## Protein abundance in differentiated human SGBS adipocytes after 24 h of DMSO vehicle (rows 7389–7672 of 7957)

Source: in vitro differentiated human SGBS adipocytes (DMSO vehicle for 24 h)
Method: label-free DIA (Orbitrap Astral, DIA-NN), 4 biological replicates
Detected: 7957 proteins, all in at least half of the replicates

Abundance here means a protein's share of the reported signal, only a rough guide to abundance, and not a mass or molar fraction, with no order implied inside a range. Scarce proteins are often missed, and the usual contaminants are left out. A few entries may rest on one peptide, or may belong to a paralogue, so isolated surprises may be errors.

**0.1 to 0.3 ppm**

| Gene name | Protein id | Protein |
| --- | --- | --- |
| ACTR3B | Q9P1U1 | Actin-related protein 3B |
| ACTR6 | Q9GZN1 | Actin-related protein 6 |
| ADCY9 | O60503 | Adenylate cyclase type 9 |
| ADPRM | Q3LIE5 | Manganese-dependent ADP-ribose/CDP-alcohol diphosphatase |
| AKAP7 | Q9P0M2 | A-kinase anchor protein 7 isoform gamma |
| AKT1S1 | Q96B36 | Proline-rich AKT1 substrate 1 |
| ANGEL1 | Q9UNK9 | Protein angel homolog 1 |
| BTBD9 | Q96Q07 | BTB/POZ domain-containing protein 9 |
| C1orf50 | Q9BV19 | Uncharacterized protein C1orf50 |
| CCDC107 | Q8WV48 | Coiled-coil domain-containing protein 107 |
| CCDC168 | Q8NDH2 | Leucine-rich repeat transmembrane protein CCDC168 |
| CD164 | Q04900 | Sialomucin core protein 24 |
| CDC42SE2 | Q9NRR3 | CDC42 small effector protein 2 |
| CDH6 | P55285 | Cadherin-6 |
| CDK14 | O94921 | Cyclin-dependent kinase 14 |
| CMTM4 | Q8IZR5 | CKLF-like MARVEL transmembrane domain-containing protein 4 |
| DCBLD1 | Q8N8Z6 | Discoidin, CUB and LCCL domain-containing protein 1 |
| DDX10 | Q13206 | Probable ATP-dependent RNA helicase DDX10 |
| DLC1 | Q96QB1 | Rho GTPase-activating protein 7 |
| DNAJB5 | O75953 | DnaJ homolog subfamily B member 5 |
| DNAJC15 | Q9Y5T4 | DnaJ homolog subfamily C member 15 |
| DNAJC28 | Q9NX36 | DnaJ homolog subfamily C member 28 |
| DNLZ | Q5SXM8 | DNL-type zinc finger protein |
| EEF1AKMT2 | Q5JPI9 | EEF1A lysine methyltransferase 2 |
| FBXO33 | Q7Z6M2 | F-box only protein 33 |
| FGD1 | P98174 | FYVE, RhoGEF and PH domain-containing protein 1 |
| FGD3 | Q5JSP0 | FYVE, RhoGEF and PH domain-containing protein 3 |
| FRY | Q5TBA9 | Protein furry homolog |
| GALNT12 | Q8IXK2 | Polypeptide N-acetylgalactosaminyltransferase 12 |
| GHR | P10912 | Growth hormone receptor |
| GPATCH2 | Q9NW75 | G patch domain-containing protein 2 |
| HAUS4 | Q9H6D7 | HAUS augmin-like complex subunit 4 |
| HDAC8 | Q9BY41 | Histone deacetylase 8 |
| IFI6 | P09912 | Interferon alpha-inducible protein 6 |
| IFT56 | A0AVF1 | Intraflagellar transport protein 56 |
| INAFM2 | P0DMQ5 | Putative transmembrane protein INAFM2 |
| ING1 | Q9UK53 | Inhibitor of growth protein 1 |
| INTS12 | Q96CB8 | Integrator complex subunit 12 |
| JMJD4 | Q9H9V9 | 2-oxoglutarate and iron-dependent oxygenase JMJD4 |
| KBTBD7 | Q8WVZ9 | Kelch repeat and BTB domain-containing protein 7 |
| KDM4B | O94953 | Lysine-specific demethylase 4B |
| KLHL41 | O60662 | Kelch-like protein 41 |
| LCMT2 | O60294 | tRNA wybutosine-synthesizing protein 4 |
| LCP1 | P13796 | Plastin-2 |
| LRRC28 | Q86X40 | Leucine-rich repeat-containing protein 28 |
| LTBP3 | Q9NS15 | Latent-transforming growth factor beta-binding protein 3 |
| MADD | Q8WXG6 | MAP kinase-activating death domain protein |
| MAP2K7 | O14733 | Dual specificity mitogen-activated protein kinase kinase 7 |
| MAU2 | Q9Y6X3 | MAU2 chromatid cohesion factor homolog |
| MED13 | Q9UHV7 | Mediator of RNA polymerase II transcription subunit 13 |
| MED13L | Q71F56 | Mediator of RNA polymerase II transcription subunit 13-like |
| MED27 | Q6P2C8 | Mediator of RNA polymerase II transcription subunit 27 |
| MEX3C | Q5U5Q3 | RNA-binding E3 ubiquitin-protein ligase MEX3C |
| MPLKIP | Q8TAP9 | M-phase-specific PLK1-interacting protein |
| MRPL50 | Q8N5N7 | Large ribosomal subunit protein mL50 |
| MYO19 | Q96H55 | Unconventional myosin-XIX |
| NAA60 | Q9H7X0 | N-alpha-acetyltransferase 60 |
| NBR1 | Q14596 | Next to BRCA1 gene 1 protein |
| NDFIP1 | Q9BT67 | NEDD4 family-interacting protein 1 |
| NFKBIB | Q15653 | NF-kappa-B inhibitor beta |
| NFRKB | Q6P4R8 | Nuclear factor related to kappa-B-binding protein |
| NRDE2 | Q9H7Z3 | Nuclear exosome regulator NRDE2 |
| OSCP1 | Q8WVF1 | Protein OSCP1 |
| PAAT | Q9H8K7 | ATPase PAAT |
| PARP16 | Q8N5Y8 | Protein mono-ADP-ribosyltransferase PARP16 |
| PBX1 | P40424 | Pre-B-cell leukemia transcription factor 1 |
| PHETA1 | Q8N4B1 | Sesquipedalian-1 |
| PLEKHH1 | Q9ULM0 | Pleckstrin homology domain-containing family H member 1 |
| PODN | Q7Z5L7 | Podocan |
| POLM | Q9NP87 | DNA-directed DNA/RNA polymerase mu |
| PRPF18 | Q99633 | Pre-mRNA-splicing factor 18 |
| PRTFDC1 | Q9NRG1 | Phosphoribosyltransferase domain-containing protein 1 |
| PTPN21 | Q16825 | Tyrosine-protein phosphatase non-receptor type 21 |
| PTS | Q03393 | 6-pyruvoyl tetrahydrobiopterin synthase |
| RCAN1 | P53805 | Calcipressin-1 |
| RCE1 | Q9Y256 | CAAX prenyl protease 2 |
| RGL1 | Q9NZL6 | Ral guanine nucleotide dissociation stimulator-like 1 |
| RPLP1 | P05386 | Large ribosomal subunit protein P1 |
| RPS10P5 | Q9NQ39 | Putative ribosomal protein eS10-like |
| RSF1 | Q96T23 | Remodeling and spacing factor 1 |
| SAC3D1 | A6NKF1 | SAC3 domain-containing protein 1 |
| SAP130 | Q9H0E3 | Histone deacetylase complex subunit SAP130 |
| SDCBP2 | Q9H190 | Syntenin-2 |
| SEL1L3 | Q68CR1 | Protein sel-1 homolog 3 |
| SELENOF | O60613 | Selenoprotein F |
| SIAH1 | Q8IUQ4 | E3 ubiquitin-protein ligase SIAH1 |
| SLC19A3 | Q9BZV2 | Thiamine transporter 2 |
| SLC29A4 | Q7RTT9 | Equilibrative nucleoside transporter 4 |
| SLC2A10 | O95528 | Solute carrier family 2, facilitated glucose transporter member 10 |
| SLC35G2 | Q8TBE7 | Solute carrier family 35 member G2 |
| SLC36A1 | Q7Z2H8 | Proton-coupled amino acid transporter 1 |
| SMAD1 | Q15797 | Mothers against decapentaplegic homolog 1 |
| SMAP | O00193 | Small acidic protein |
| SMC4 | Q9NTJ3 | Structural maintenance of chromosomes protein 4 |
| SMUG1 | Q53HV7 | Single-strand selective monofunctional uracil DNA glycosylase |
| SP1 | P08047 | Transcription factor Sp1 |
| SPHK1 | Q9NYA1 | Sphingosine kinase 1 |
| STRADB | Q9C0K7 | STE20-related kinase adapter protein beta |
| TAF4 | O00268 | Transcription initiation factor TFIID subunit 4 |
| TASP1 | Q9H6P5 | Threonine aspartase 1 |
| TBC1D9 | Q6ZT07 | TBC1 domain family member 9 |
| TCEA3 | O75764 | Transcription elongation factor A protein 3 |
| TDG | Q13569 | G/T mismatch-specific thymine DNA glycosylase |
| TGS1 | Q96RS0 | Trimethylguanosine synthase |
| TMCO6 | Q96DC7 | Transmembrane and coiled-coil domain-containing protein 6 |
| TMEM134 | Q9H6X4 | Transmembrane protein 134 |
| TMEM17 | Q86X19 | Transmembrane protein 17 |
| TMEM35A | Q53FP2 | Novel acetylcholine receptor chaperone |
| TMEM39A | Q9NV64 | Transmembrane protein 39A |
| TMEM62 | Q0P6H9 | Transmembrane protein 62 |
| TMOD1 | P28289 | Tropomodulin-1 |
| TNIK | Q9UKE5 | TRAF2 and NCK-interacting protein kinase |
| TRIM11 | Q96F44 | E3 ubiquitin-protein ligase TRIM11 |
| TRIM41 | Q8WV44 | E3 ubiquitin-protein ligase TRIM41 |
| TRIM44 | Q96DX7 | Tripartite motif-containing protein 44 |
| TSEN15 | Q8WW01 | tRNA-splicing endonuclease subunit Sen15 |
| TUT1 | Q9H6E5 | Speckle targeted PIP5K1A-regulated poly(A) polymerase |
| UBE2E3 | Q969T4 | Ubiquitin-conjugating enzyme E2 E3 |
| UBL3 | O95164 | Ubiquitin-like protein 3 |
| VOPP1 | Q96AW1 | WW domain binding protein VOPP1 |
| WASF1 | Q92558 | Actin-binding protein WASF1 |
| YJU2 | Q9BW85 | Splicing factor YJU2 |
| ZCCHC8 | Q6NZY4 | Zinc finger CCHC domain-containing protein 8 |
| ZEB1 | P37275 | Zinc finger E-box-binding homeobox 1 |
| ZNF609 | O15014 | Zinc finger protein 609 |

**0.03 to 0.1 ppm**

| Gene | Accession | Protein |
| --- | --- | --- |
| ABHD17B | Q5VST6 | Alpha/beta hydrolase domain-containing protein 17B |
| ACKR3 | P25106 | Atypical chemokine receptor 3 |
| ADCK2 | Q7Z695 | Uncharacterized aarF domain-containing protein kinase 2 |
| ARHGAP28 | Q9P2N2 | Rho GTPase-activating protein 28 |
| ARLN | Q8WVX3 | Sarcoplasmic/endoplasmic reticulum calcium ATPase regulator ARLN |
| ATF2 | P15336 | Cyclic AMP-dependent transcription factor ATF-2 |
| ATXN1 | P54253 | Ataxin-1 |
| ATXN1L | P0C7T5 | Ataxin-1-like |
| B3GNT9 | Q6UX72 | UDP-GlcNAc:betaGal beta-1,3-N-acetylglucosaminyltransferase 9 |
| B9D2 | Q9BPU9 | B9 domain-containing protein 2 |
| BACH1 | O14867 | Transcription regulator protein BACH1 |
| BSDC1 | Q9NW68 | BSD domain-containing protein 1 |
| C5orf24 | Q7Z6I8 | UPF0461 protein C5orf24 |
| CACTIN | Q8WUQ7 | Splicing factor Cactin |
| CD2BP2 | O95400 | CD2 antigen cytoplasmic tail-binding protein 2 |
| CENPB | P07199 | Major centromere autoantigen B |
| CEP104 | O60308 | Centrosomal protein of 104 kDa |
| CHML | P26374 | Rab proteins geranylgeranyltransferase component A 2 |
| CKS1B | P61024 | Cyclin-dependent kinases regulatory subunit 1 |
| CLASRP | Q8N2M8 | CLK4-associating serine/arginine rich protein |
| CLDN15 | P56746 | Claudin-15 |
| CLUHP3 | Q96NS8 | Putative protein CLUHP3 |
| COMMD6 | Q7Z4G1 | COMM domain-containing protein 6 |
| COX10 | Q12887 | Protoheme IX farnesyltransferase, mitochondrial |
| CPA4 | Q9UI42 | Carboxypeptidase A4 |
| CPT1C | Q8TCG5 | Palmitoyl thioesterase CPT1C |
| CRIPT | Q9P021 | Cysteine-rich PDZ-binding protein |
| DCUN1D2 | Q6PH85 | DCN1-like protein 2 |
| DHX35 | Q9H5Z1 | Probable ATP-dependent RNA helicase DHX35 |
| DHX40 | Q8IX18 | Probable ATP-dependent RNA helicase DHX40 |
| DMWD | Q09019 | Dystrophia myotonica WD repeat-containing protein |
| DSEL | Q8IZU8 | Dermatan-sulfate epimerase-like protein |
| DYNC2I1 | Q8WVS4 | Cytoplasmic dynein 2 intermediate chain 1 |
| DYNC2LI1 | Q8TCX1 | Cytoplasmic dynein 2 light intermediate chain 1 |
| ESRRA | P11474 | Steroid hormone receptor ERR1 |
| ESS2 | Q96DF8 | Splicing factor ESS-2 homolog |
| EVA1A | Q9H8M9 | Protein eva-1 homolog A |
| EVC | P57679 | EvC complex member EVC |
| EYA3 | Q99504 | Protein phosphatase EYA3 |
| FAM110B | Q8TC76 | Protein FAM110B |
| FAM234B | A2RU67 | Protein FAM234B |
| FAM32A | Q9Y421 | Protein FAM32A |
| FEM1A | Q9BSK4 | Protein fem-1 homolog A |
| FGFRL1 | Q8N441 | Fibroblast growth factor receptor-like 1 |
| FKRP | Q9H9S5 | Ribitol 5-phosphate transferase FKRP |
| FKTN | O75072 | Ribitol-5-phosphate transferase FKTN |
| FRS2 | Q8WU20 | Fibroblast growth factor receptor substrate 2 |
| GEMIN6 | Q8WXD5 | Gem-associated protein 6 |
| GPR176 | Q14439 | G-protein coupled receptor 176 |
| GPSM2 | P81274 | G-protein-signaling modulator 2 |
| GRAMD1B | Q3KR37 | Protein Aster-B |
| H1-1 | Q02539 | Histone H1.1 |
| HAUS8 | Q9BT25 | HAUS augmin-like complex subunit 8 |
| HMGXB4 | Q9UGU5 | HMG domain-containing protein 4 |
| HSP90AA4P | Q58FG1 | Putative heat shock protein HSP 90-alpha A4 |
| HUS1 | O60921 | Checkpoint protein HUS1 |
| IDNK | Q5T6J7 | Probable gluconokinase |
| IDS | P22304 | Iduronate 2-sulfatase |
| IFT80 | Q9P2H3 | Intraflagellar transport protein 80 homolog |
| IL10RB | Q08334 | Interleukin-10 receptor subunit beta |
| ISCA2 | Q86U28 | Iron-sulfur cluster assembly 2 homolog, mitochondrial |
| JOSD2 | Q8TAC2 | Josephin-2 |
| KCNK6 | Q9Y257 | Potassium channel subfamily K member 6 |
| KDM5A | P29375 | Lysine-specific demethylase 5A |
| KDM6A | O15550 | Lysine-specific demethylase 6A |
| KLF4 | O43474 | Krueppel-like factor 4 |
| KLHL5 | Q96PQ7 | Kelch-like protein 5 |
| KXD1 | Q9BQD3 | KxDL motif-containing protein 1 |
| LRRC1 | Q9BTT6 | Leucine-rich repeat-containing protein 1 |
| LSAMP | Q13449 | Limbic system-associated membrane protein |
| MAFF | Q9ULX9 | Transcription factor MafF |
| MBD4 | O95243 | Methyl-CpG-binding domain protein 4 |
| METTL8 | Q9H825 | tRNA N(3)-cytidine methyltransferase METTL8, mitochondrial |
| MGAT5 | Q09328 | Alpha-1,6-mannosylglycoprotein 6-beta-N-acetylglucosaminyltransferase A |
| MILR1 | Q7Z6M3 | Allergin-1 |
| MOB3C | Q70IA8 | MOB kinase activator 3C |
| MX2 | P20592 | Interferon-induced GTP-binding protein Mx2 |
| MYZAP | P0CAP1 | Myocardial zonula adherens protein |
| NAPB | Q9H115 | Beta-soluble NSF attachment protein |
| NDEL1 | Q9GZM8 | Nuclear distribution protein nudE-like 1 |
| NFKBIE | O00221 | NF-kappa-B inhibitor epsilon |
| NMB | P08949 | Neuromedin-B |
| NR2F2 | P24468 | COUP transcription factor 2 |
| ORC2 | Q13416 | Origin recognition complex subunit 2 |
| ORC3 | Q9UBD5 | Origin recognition complex subunit 3 |
| ORC5 | O43913 | Origin recognition complex subunit 5 |
| PAPPA | Q13219 | Pappalysin-1 |
| PCMTD2 | Q9NV79 | Protein-L-isoaspartate O-methyltransferase domain-containing protein 2 |
| PCSK9 | Q8NBP7 | Proprotein convertase subtilisin/kexin type 9 |
| PDE3A | Q14432 | cGMP-inhibited 3',5'-cyclic phosphodiesterase 3A |
| PDZD11 | Q5EBL8 | PDZ domain-containing protein 11 |
| PDZK1 | Q5T2W1 | Na(+)/H(+) exchange regulatory cofactor NHE-RF3 |
| PECAM1 | P16284 | Platelet endothelial cell adhesion molecule |
| PER1 | O15534 | Period circadian protein homolog 1 |
| PIAS4 | Q8N2W9 | E3 SUMO-protein ligase PIAS4 |
| PID1 | Q7Z2X4 | PTB-containing, cubilin and LRP1-interacting protein |
| PIGL | Q9Y2B2 | N-acetylglucosaminyl-phosphatidylinositol de-N-acetylase |
| PLCG2 | P16885 | 1-phosphatidylinositol 4,5-bisphosphate phosphodiesterase gamma-2 |
| PLEKHG3 | A1L390 | Pleckstrin homology domain-containing family G member 3 |
| POLB | P06746 | DNA polymerase beta |
| POLD3 | Q15054 | DNA polymerase delta subunit 3 |
| POLE3 | Q9NRF9 | DNA polymerase epsilon subunit 3 |
| POLR1D | P0DPB6 | DNA-directed RNA polymerases I and III subunit RPAC2 |
| PPM1M | Q96MI6 | Protein phosphatase 1M |
| PRMT2 | P55345 | Protein arginine N-methyltransferase 2 |
| PRRG1 | O14668 | Transmembrane gamma-carboxyglutamic acid protein 1 |
| R3HDM2 | Q9Y2K5 | R3H domain-containing protein 2 |
| RASSF8 | Q8NHQ8 | Ras association domain-containing protein 8 |
| RECQL5 | O94762 | ATP-dependent DNA helicase Q5 |
| RHOQ | P17081 | Rho-related GTP-binding protein RhoQ |
| RNASEH2C | Q8TDP1 | Ribonuclease H2 subunit C |
| RNF125 | Q96EQ8 | E3 ubiquitin-protein ligase RNF125 |
| RNF216 | Q9NWF9 | E3 ubiquitin-protein ligase RNF216 |
| ROR2 | Q01974 | Tyrosine-protein kinase transmembrane receptor ROR2 |
| RP9 | Q8TA86 | Retinitis pigmentosa 9 protein |
| SCAND1 | P57086 | SCAN domain-containing protein 1 |
| SEMA4C | Q9C0C4 | Semaphorin-4C |
| SLC25A38 | Q96DW6 | Mitochondrial glycine transporter |
| SLC36A4 | Q6YBV0 | Neutral amino acid uniporter 4 |
| SLC47A1 | Q96FL8 | Multidrug and toxin extrusion protein 1 |
| SLC9B2 | Q86UD5 | Sodium/hydrogen exchanger 9B2 |
| SLIT2 | O94813 | Slit homolog 2 protein |
| SMIM7 | Q9BQ49 | Small integral membrane protein 7 |
| SP3 | Q02447 | Transcription factor Sp3 |
| SPOUT1 | Q5T280 | 28S rRNA (uridine-N(3))-methyltransferase |
| STAP2 | Q9UGK3 | Signal-transducing adaptor protein 2 |
| TADA2B | Q86TJ2 | Transcriptional adapter 2-beta |
| TENT4B | Q8NDF8 | Terminal nucleotidyltransferase 4B |
| TIMM8B | Q9Y5J9 | Mitochondrial import inner membrane translocase subunit Tim8 B |
| TM2D2 | Q9BX73 | TM2 domain-containing protein 2 |
| TMEM39B | Q9GZU3 | Transmembrane protein 39B |
| TMEM45A | Q9NWC5 | Transmembrane protein 45A |
| TMEM50B | P56557 | Transmembrane protein 50B |
| TMEM69 | Q5SWH9 | Transmembrane protein 69 |
| TNRC6A | Q8NDV7 | Trinucleotide repeat-containing gene 6A protein |
| TOMM5 | Q8N4H5 | Mitochondrial import receptor subunit TOM5 homolog |
| TRIM24 | O15164 | Transcription intermediary factor 1-alpha |
| TUBB2B | Q9BVA1 | Tubulin beta-2B chain |
| TUBE1 | Q9UJT0 | Tubulin epsilon chain |
| TXNL4B | Q9NX01 | Thioredoxin-like protein 4B |
| UBE2S | Q16763 | Ubiquitin-conjugating enzyme E2 S |
| UBL7 | Q96S82 | Ubiquitin-like protein 7 |
| VSIR | Q9H7M9 | V-type immunoglobulin domain-containing suppressor of T-cell activation |
| WBP1L | Q9NX94 | WW domain binding protein 1-like |
| WDFY2 | Q96P53 | WD repeat and FYVE domain-containing protein 2 |
| WDR75 | Q8IWA0 | WD repeat-containing protein 75 |
| ZBED1 | O96006 | E3 SUMO-protein ligase ZBED1 |
| ZBTB4 | Q9P1Z0 | Zinc finger and BTB domain-containing protein 4 |
| ZBTB47 | Q9UFB7 | Zinc finger and BTB domain-containing protein 47 |
| ZDHHC21 | Q8IVQ6 | Palmitoyltransferase ZDHHC21 |
| ZFAND3 | Q9H8U3 | AN1-type zinc finger protein 3 |
| ZMIZ2 | Q8NF64 | Zinc finger MIZ domain-containing protein 2 |
| ZMYM2 | Q9UBW7 | Zinc finger MYM-type protein 2 |
| ZNF185 | O15231 | Zinc finger protein 185 |
| ZNF280D | Q6N043 | Zinc finger protein 280D |
| ZNF318 | Q5VUA4 | Zinc finger protein 318 |
| ZNF385A | Q96PM9 | Zinc finger protein 385A |
| ZNF451 | Q9Y4E5 | E3 SUMO-protein ligase ZNF451 |
| ZNF687 | Q8N1G0 | Zinc finger protein 687 |